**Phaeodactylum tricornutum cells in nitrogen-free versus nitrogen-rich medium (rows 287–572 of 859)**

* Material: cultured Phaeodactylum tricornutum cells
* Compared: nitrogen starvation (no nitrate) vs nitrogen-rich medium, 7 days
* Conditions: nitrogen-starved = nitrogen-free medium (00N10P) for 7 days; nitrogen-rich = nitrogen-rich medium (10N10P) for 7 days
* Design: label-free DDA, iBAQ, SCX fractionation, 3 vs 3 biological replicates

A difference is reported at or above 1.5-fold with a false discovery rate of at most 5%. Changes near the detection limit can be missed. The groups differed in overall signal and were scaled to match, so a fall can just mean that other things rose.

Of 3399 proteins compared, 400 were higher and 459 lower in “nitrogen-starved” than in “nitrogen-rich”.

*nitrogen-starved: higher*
Id	Protein	Fold change
Phatr3_J42754.p1	Predicted protein {ECO:0000313	4.1x
Phatr3_J50240.p1	Predicted protein {ECO:0000313	4.1x
Phatr3_J54026.p1	Predicted protein {ECO:0000313	4x
Phatr3_J11391.p1	Predicted protein {ECO:0000313	4x
Phatr3_J43207.p1	Predicted protein {ECO:0000313	4x
Phatr3_J12354.p1	Predicted protein {ECO:0000313	4x
Phatr3_J43598.p1	Predicted protein {ECO:0000313	4x
Phatr3_J35516.p1	Predicted protein {ECO:0000313	4x
Phatr3_J47157.p1	Predicted protein {ECO:0000313	4x
Phatr3_J46133.p1	Predicted protein {ECO:0000313	4x
Phatr3_J13894.p1		4x
Phatr3_J16363.p1	Predicted protein {ECO:0000313	4x
Phatr3_J54528.p1	Enoyl-coa hydratase {ECO:0000313	4x
Phatr3_EG00870.p1		3.9x
Phatr3_J46264.p1	Predicted protein {ECO:0000313	3.9x
PK1-2	Pyruvate kinase {ECO:0000256	3.9x
HAD1	3-hydroxyacyl-coenzyme A dehydrogenase {ECO:0000313	3.8x
Phatr3_J17228.p1	Predicted protein {ECO:0000313	3.8x
Phatr3_J46903.p1	Predicted protein {ECO:0000313	3.8x
Phatr3_J39048.p1	Predicted protein {ECO:0000313	3.8x
Phatr3_J45185.p1	Predicted protein {ECO:0000313	3.8x
Phatr3_J47875.p1	Predicted protein {ECO:0000313	3.8x
Phatr3_J46709.p1	Predicted protein {ECO:0000313	3.8x
E2F1	Predicted protein {ECO:0000313	3.8x
Phatr3_J48767.p1	Predicted protein {ECO:0000313	3.8x
Phatr3_J45590.p1	Predicted protein {ECO:0000313	3.8x
Phatr3_J21592.p1	Diaminopimelate decarboxylase {ECO:0000313	3.8x
Phatr3_J42018.p1	Ferredoxin--NADP reductase {ECO:0000256	3.8x
Phatr3_J42838.p1	Predicted protein {ECO:0000313	3.7x
Phatr3_J46323.p1	Predicted protein {ECO:0000313	3.7x
Phatr3_J47361.p1	Predicted protein {ECO:0000313	3.7x
Phatr3_J29658.p1	Predicted protein {ECO:0000313	3.7x
Phatr3_J33622.p1	Predicted protein {ECO:0000313	3.7x
Phatr3_J42721.p1	Predicted protein {ECO:0000313	3.6x
Phatr3_J49313.p1	Predicted protein {ECO:0000313	3.6x
Phatr3_J31375.p1	Predicted protein {ECO:0000313	3.6x
Phatr3_EG02317.p1		3.6x
Phatr3_EG02283.p1	Predicted protein {ECO:0000313	3.5x
Phatr3_J36013.p1	Predicted protein {ECO:0000313	3.5x
Phatr3_J20588.p1	Predicted protein {ECO:0000313	3.5x
Phatr3_J43643.p1	Predicted protein {ECO:0000313	3.5x
UREC	Predicted protein {ECO:0000313	3.5x
Phatr3_J49127.p1	Predicted protein {ECO:0000313	3.5x
Phatr3_J45589.p1	Predicted protein {ECO:0000313	3.4x
H2B-1B	Histone H2B {ECO:0000256	3.4x
Phatr3_J45516.p1	Predicted protein {ECO:0000313	3.4x
PDHA1	Pyruvate dehydrogenase E1 component subunit alpha {ECO	3.4x
Phatr3_EG01290.p1		3.4x
Phatr3_J15472.p1	Predicted protein {ECO:0000313	3.4x
Phatr3_J13700.p1	Predicted protein {ECO:0000313	3.4x
Phatr3_J27166.p1	Predicted protein {ECO:0000313	3.4x
H3-1C	Histone H3 {ECO:0000256	3.4x
Phatr3_J12366.p1	Predicted protein {ECO:0000313	3.4x
Phatr3_J42794.p1	Predicted protein {ECO:0000313	3.3x
Phatr3_draftJ1693.p1	Predicted protein {ECO:0000313	3.3x
Phatr3_J32845.p1	Predicted protein {ECO:0000313	3.3x
Phatr3_EG01598.p1		3.3x
Phatr3_J27659.p1	Predicted protein {ECO:0000313	3.3x
Phatr3_J12140.p1	Predicted protein {ECO:0000313	3.3x
ME1	Predicted protein {ECO:0000313	3.3x
Phatr3_J3211.p1	Predicted protein {ECO:0000313	3.3x
Phatr3_J45431.p1	Predicted protein {ECO:0000313	3.3x
Phatr3_J8451.p1	Predicted protein {ECO:0000313	3.3x
Phatr3_J39131.p1	Predicted protein {ECO:0000313	3.2x
Phatr3_J44949.p1	Predicted protein {ECO:0000313	3.2x
Phatr3_J46291.p1	Predicted protein {ECO:0000313	3.2x
Phatr3_J25433.p1	Predicted protein {ECO:0000313	3.2x
Phatr3_J50971.p1		3.2x
Phatr3_J46187.p1	Predicted protein {ECO:0000313	3.2x
SNAP	Predicted protein {ECO:0000313	3.2x
Phatr3_EG01670.p1		3.2x
Phatr3_J46710.p1	Predicted protein {ECO:0000313	3.2x
SDH2	Succinate dehydrogenase	3.2x
Phatr3_J50136.p1	Predicted protein {ECO:0000313	3.2x
Phatr3_J10655.p1	Predicted protein {ECO:0000313	3.2x
PK4B	Pyruvate kinase {ECO:0000256	3.1x
Phatr3_J18128.p1	Predicted protein {ECO:0000313	3.1x
Phatr3_J50245.p1	Predicted protein {ECO:0000313	3.1x
Phatr3_J49567.p1	Predicted protein {ECO:0000313	3.1x
Phatr3_J35513.p1	Predicted protein {ECO:0000313	3.1x
Phatr3_J44485.p1	Predicted protein {ECO:0000313	3.1x
Phatr3_J7810.p1	Predicted protein {ECO:0000313	3.1x
Phatr3_J11953.p1	Predicted protein {ECO:0000313	3x
Phatr3_J46304.p1	Predicted protein {ECO:0000313	3x
RPE	Ribulose-phosphate 3-epimerase {ECO:0000256	3x
HCL1	Hydroxymethylglutaryl-coenzyme A lyase {ECO:0000313	3x
Phatr3_EG01965.p1	Predicted protein {ECO:0000313	3x
Phatr3_J44554.p1	Predicted protein {ECO:0000313	3x
Phatr3_J50215.p1	Predicted protein {ECO:0000313	3x
Phatr3_J10567.p1	Predicted protein {ECO:0000313	3x
Phatr3_J9259.p1	Predicted protein {ECO:0000313	3x
Phatr3_J48572.p1	Predicted protein {ECO:0000313	3x
Phatr3_J31544.p1	Predicted protein {ECO:0000313	3x
Phatr3_J35939.p1	Predicted protein {ECO:0000313	3x
Phatr3_J5873.p1	Predicted protein {ECO:0000313	3x
Phatr3_J46990.p1	Predicted protein {ECO:0000313	3x
Phatr3_J46792.p1	Predicted protein {ECO:0000313	2.9x
Phatr3_J44729.p1	Predicted protein {ECO:0000313	2.9x
Phatr3_J36175.p1	Predicted protein {ECO:0000313	2.9x
Phatr3_J14426.p1	Predicted protein {ECO:0000313	2.9x
Phatr3_J48573.p1	Predicted protein {ECO:0000313	2.9x
Phatr3_J50214.p1	Predicted protein {ECO:0000313	2.9x
Phatr3_EG02528.p1	Predicted protein {ECO:0000313	2.9x
SDH1	Succinate dehydrogenase flavoprotein {ECO:0000313	2.9x
Phatr3_EG02042.p1	Predicted protein {ECO:0000313	2.9x
Phatr3_J15870.p1	Predicted protein {ECO:0000313	2.8x
Phatr3_J48195.p1	Predicted protein {ECO:0000313	2.8x
Phatr3_draftJ1714.p1	Predicted protein {ECO:0000313	2.8x
Phatr3_J40430.p1	Dihydrolipoamide succinyltransferase {ECO:0000313	2.8x
Phatr3_J45393.p1	Predicted protein {ECO:0000313	2.8x
Phatr3_J49160.p1	Predicted protein {ECO:0000313	2.8x
Phatr3_J46281.p1	Predicted protein {ECO:0000313	2.8x
CLC	Predicted protein {ECO:0000313	2.7x
Phatr3_EG01881.p1		2.7x
Phatr3_J47373.p1	Predicted protein {ECO:0000313	2.7x
Phatr3_J36566.p1	Predicted protein {ECO:0000313	2.7x
SUBI	Ubiquitin-like protein {ECO:0000313	2.7x
PDHB1	Precursor of dehydrogenase pyruvate dehydrogenase E1 co	2.7x
DLDH	Dihydrolipoyl dehydrogenase {ECO:0000256	2.7x
Phatr3_J44212.p1	Predicted protein {ECO:0000313	2.7x
Phatr3_J35386.p1	Predicted protein {ECO:0000313	2.7x
Phatr3_J45522.p1	Predicted protein {ECO:0000313	2.7x
Phatr3_J35319.p1	Predicted protein {ECO:0000313	2.7x
Phatr3_J14915.p1	Predicted protein {ECO:0000313	2.7x
Phatr3_J34392.p1	Predicted protein {ECO:0000313	2.7x
Phatr3_J47746.p1	Predicted protein {ECO:0000313	2.7x
Phatr3_J46766.p1	Predicted protein {ECO:0000313	2.7x
Phatr3_J49550.p1	Predicted protein {ECO:0000313	2.7x
Phatr3_J11459.p1	Predicted protein {ECO:0000313	2.7x
Phatr3_EG02375.p1	2-hydroxyacid dehydrogenase {ECO:0000313	2.7x
Phatr3_draftJ1572.p1	Predicted protein {ECO:0000313	2.6x
Phatr3_J42911.p1	Predicted protein {ECO:0000313	2.6x
Phatr3_J26363.p1	Predicted protein {ECO:0000313	2.6x
Phatr3_J42434.p1	Predicted protein {ECO:0000313	2.6x
Phatr3_J45277.p1	Predicted protein {ECO:0000313	2.6x
PK6	Pyruvate kinase {ECO:0000256	2.6x
Phatr3_J7969.p1	Predicted protein {ECO:0000313	2.6x
Phatr3_draftJ1699.p1	Predicted protein {ECO:0000313	2.6x
Phatr3_J47403.p1	Predicted protein {ECO:0000313	2.6x
Phatr3_J44596.p1	Predicted protein {ECO:0000313	2.6x
Phatr3_draftJ1649.p1	Predicted protein {ECO:0000313	2.6x
Phatr3_J49627.p1	Predicted protein {ECO:0000313	2.6x
Phatr3_EG01455.p1		2.6x

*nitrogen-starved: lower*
Id	Protein	Fold change
Phatr3_J46547.p1	Predicted protein {ECO:0000313	8.9x
Phatr3_J48947.p1	Glycylpeptide N-tetradecanoyltransferase {ECO:0000256	8.9x
HBRM	Predicted protein {ECO:0000313	8.8x
Phatr3_J43922.p1	Predicted protein {ECO:0000313	8.8x
Phatr3_J11088.p1	Predicted protein {ECO:0000313	8.7x
Phatr3_J11792.p1	Predicted protein {ECO:0000313	8.7x
Phatr3_J50019.p1	Predicted protein {ECO:0000313	8.7x
Phatr3_J4003.p1		8.7x
Phatr3_J54787.p1	UDP-glucose:glycoprotein glucosyltransferase {ECO:0000313	8.7x
RPN2	Regulatory proteasome non-atpase subunit 2 {ECO:0000313	8.6x
Phatr3_J24186.p1	Predicted protein {ECO:0000313	8.6x
Phatr3_J48112.p1	Predicted protein {ECO:0000313	8.5x
Phatr3_J43315.p1	Predicted protein {ECO:0000313	8.5x
Phatr3_J9794.p1		8.4x
KAS	3-ketoacyl-CoA synthase {ECO:0000256	8.4x
Phatr3_J10319.p1		8.4x
Phatr3_J43919.p1	Predicted protein {ECO:0000313	8.3x
Phatr3_J17408.p1	Predicted protein {ECO:0000313	8.2x
Phatr3_J47155.p1	Predicted protein {ECO:0000313	8.1x
Phatr3_J48482.p1	Predicted protein {ECO:0000313	8x
Phatr3_J29887.p1	Predicted protein {ECO:0000313	8x
Phatr3_J44779.p1	Predicted protein {ECO:0000313	7.9x
Phatr3_J30690.p1	Predicted protein {ECO:0000313	7.8x
Phatr3_J49056.p1	Predicted protein {ECO:0000313	7.7x
MOB1	Predicted protein {ECO:0000313	7.7x
Phatr3_J30160.p1	Predicted protein {ECO:0000313	7.7x
MS	Malate synthase {ECO:0000256	7.6x
Phatr3_J16603.p1	Predicted protein {ECO:0000313	7.6x
RPN7	Regulatory proteasome non-atpase subunit 7 {ECO:0000313	7.6x
Phatr3_J44239.p1		7.6x
Phatr3_J16471.p1	Predicted protein {ECO:0000313	7.5x
YP_874364.1	hypothetical protein PhtrCp007	7.5x
Phatr3_J43047.p1		7.4x
Phatr3_J26635.p1	Predicted protein {ECO:0000313	7.4x
RPN3	Regulatory proteasome non-atpase subunit 3 {ECO:0000313	7.4x
Phatr3_J23547.p1	Predicted protein {ECO:0000313	7.3x
Phatr3_J14477.p1	Predicted protein {ECO:0000313	7.3x
Phatr3_J12888.p1	Predicted protein {ECO:0000313	7.2x
Phatr3_J24120.p1		7.2x
Phatr3_J48529.p1	Predicted protein {ECO:0000313	7.1x
Phatr3_EG01652.p1		7x
Phatr3_J21485.p1		7x
Phatr3_J41409.p1	Predicted protein {ECO:0000313	7x
Phatr3_J38124.p1	Predicted protein {ECO:0000313	7x
CUL1_2	CULlin protein 4 {ECO:0000313	6.9x
Phatr3_J48885.p1	Predicted protein {ECO:0000313	6.9x
YP_005090336.1	rps8 gene product (mitochondrion)	6.9x
Phatr3_J12902.p1	Predicted protein {ECO:0000313	6.8x
Phatr3_J12031.p1	Predicted protein {ECO:0000313	6.7x
HUBA1	Ubiquitin-activating enzyme E1, protein 2 {ECO:0000313	6.6x
Phatr3_J43243.p1	Predicted protein {ECO:0000313	6.5x
Phatr3_J23658.p1	Flavodoxin {ECO:0000313	6.5x
Phatr3_J25714.p1	Ribosomal protein L15 {ECO:0000256	6.5x
Phatr3_J30471.p1	Methylenetetrahydrofolate reductase {ECO:0000256	6.4x
secA	Protein translocase subunit SecA	6.4x
Phatr3_J46440.p1	Predicted protein {ECO:0000313	6.4x
Phatr3_J29029.p1	Predicted protein {ECO:0000313	6.4x
Phatr3_J47992.p1	Predicted protein {ECO:0000313	6.4x
Phatr3_J51560.p1	Short-chain dehydrogenase/reductase {ECO:0000313	6.4x
Phatr3_J47408.p1	Predicted protein {ECO:0000313	6.4x
Phatr3_J43157.p1	Predicted protein {ECO:0000313	6.3x
Phatr3_J15286.p1	Predicted protein {ECO:0000313	6.3x
Phatr3_J47067.p1	Predicted protein {ECO:0000313	6.2x
Phatr3_J47998.p1	Predicted protein {ECO:0000313	6.1x
Phatr3_J29633.p1		6x
Phatr3_J29758.p1	Predicted protein {ECO:0000313	6x
RPN1	Regulatory proteasome non-atpase subunit 1 {ECO:0000313	6x
Phatr3_J47226.p1	Predicted protein {ECO:0000313	5.9x
YP_874390.1	magnesium-chelatase subunit I	5.9x
Phatr3_J48121.p1	Predicted protein {ECO:0000313	5.8x
Phatr3_J39361.p1	Predicted protein {ECO:0000313	5.8x
AP1MU	Predicted protein {ECO:0000313	5.7x
CHC	Clathrin heavy chain {ECO:0000256	5.7x
Phatr3_J10674.p1		5.7x
TPS2	Bifunctional trehalose-6-phosphate synthase {ECO:000031	5.6x
Phatr3_J18194.p1	Predicted protein {ECO:0000313	5.6x
Phatr3_J38067.p1	Predicted protein {ECO:0000313	5.6x
Phatr3_J47994.p1		5.6x
Phatr3_J50961.p1	Predicted protein {ECO:0000313	5.5x
Phatr3_J13511.p1	Predicted protein {ECO:0000313	5.5x
Phatr3_J47027.p1	Eukaryotic translation initiation factor 3 subunit M {ECO:0000256	5.5x
Phatr3_J47036.p1	Predicted protein {ECO:0000313	5.5x
Phatr3_J25204.p1	Predicted protein {ECO:0000313	5.4x
Phatr3_J9161.p1	Predicted protein {ECO:0000313	5.4x
Phatr3_EG02347.p1	Predicted protein {ECO:0000313	5.4x
Phatr3_J19954.p1	Predicted protein {ECO:0000313	5.3x
Phatr3_J9342.p1	Predicted protein {ECO:0000313	5.3x
ACS1	Long chain acyl-coa synthetase {ECO:0000313	5.2x
Phatr3_J25360.p1	Short-chain dehydrogenase/reductase acting with NAD or NADP as acceptor {E	5.2x
Phatr3_J44899.p1	Predicted protein {ECO:0000313	5.2x
Phatr3_draftJ552.p1	Predicted protein {ECO:0000313	5.2x
Phatr3_J33295.p1	Predicted protein {ECO:0000313	5.1x
Phatr3_J11741.p1	Predicted protein {ECO:0000313	5.1x
Phatr3_J35949.p1	Predicted protein {ECO:0000313	5.1x
Phatr3_J17555.p1	Predicted protein {ECO:0000313	5.1x
Phatr3_J10216.p1	Predicted protein {ECO:0000313	5x
Phatr3_J28562.p1	Predicted protein {ECO:0000313	5x
Phatr3_J49774.p1	Predicted protein {ECO:0000313	5x
Phatr3_J43990.p1	Predicted protein {ECO:0000313	4.9x
Phatr3_EG00875.p1		4.9x
Phatr3_J16944.p1	Predicted protein {ECO:0000313	4.8x
Phatr3_J32144.p1	Predicted protein {ECO:0000313	4.8x
Phatr3_J10209.p1		4.8x
Phatr3_EG02269.p1	Predicted protein {ECO:0000313	4.8x
Phatr3_EG01926.p1	Predicted protein {ECO:0000313	4.8x
Phatr3_J26346.p1	Predicted protein {ECO:0000313	4.8x
Phatr3_J18319.p1	Adenosylhomocysteinase {ECO:0000256	4.8x
rbcL	Ribulose bisphosphate carboxylase large chain	4.7x
Phatr3_J47093.p1	Predicted protein {ECO:0000313	4.7x
Phatr3_J35594.p1	Predicted protein {ECO:0000313	4.7x
Phatr3_J48381.p1	Predicted protein {ECO:0000313	4.7x
Phatr3_EG02164.p1		4.7x
CCL1	Coumaryl-coa ligase {ECO:0000313	4.7x
YP_874427.1	cell division protein FtsH-like protein	4.6x
Phatr3_J19025.p1	Predicted protein {ECO:0000313	4.6x
Phatr3_draftJ371.p1	Predicted protein {ECO:0000313	4.6x
HEMC	Hydroxymethylbilane synthase {ECO:0000313	4.5x
Phatr3_J14990.p1	Predicted protein {ECO:0000313	4.5x
HSP40C	Chaperone, dnaj-like protein {ECO:0000313	4.4x
Phatr3_J13417.p1	Predicted protein {ECO:0000313	4.4x
Phatr3_J37667.p1	Predicted protein {ECO:0000313	4.4x
Phatr3_J42559.p1	Predicted protein {ECO:0000313	4.4x
COPBETA	Coatomer subunit beta {ECO:0000256	4.4x
Phatr3_J34672.p1	Predicted protein {ECO:0000313	4.4x
Phatr3_J48445.p1	Predicted protein {ECO:0000313	4.4x
Phatr3_J22819.p1	Predicted protein {ECO:0000313	4.3x
Phatr3_EG02368.p1	Predicted protein {ECO:0000313	4.3x
Phatr3_J22247.p1	Serine/threonine-protein phosphatase {ECO:0000256	4.3x
Phatr3_J12174.p1	Predicted protein {ECO:0000313	4.3x
Phatr3_J17772.p1	Predicted protein {ECO:0000313	4.3x
YP_874442.1	hypothetical protein PhtrCp085	4.2x
Phatr3_EG02390.p1	Predicted protein {ECO:0000313	4.2x
Phatr3_J3140.p1	Predicted protein {ECO:0000313	4.2x
Phatr3_J31846.p1	Predicted protein {ECO:0000313	4.2x
Phatr3_J13047.p1	Adenylyl cyclase-associated protein {ECO:0000256	4.2x
Phatr3_EG02617.p1	Predicted protein {ECO:0000313	4.1x
Phatr3_J33014.p1	Predicted protein {ECO:0000313	4.1x
Phatr3_J44512.p1	Predicted protein {ECO:0000313	4.1x
rpl5	Large ribosomal subunit protein uL5c	4.1x
Phatr3_EG02310.p1	Tyrosine--tRNA ligase {ECO:0000256	4.1x
Phatr3_J30786.p1	Xylose isomerase {ECO:0000256	4.1x
Phatr3_J19000.p1	Farnesyltranstransferase {ECO:0000313	4.1x
PTPEPC1	Putative phosphoenolpyruvate carboxylase {ECO:0000	4x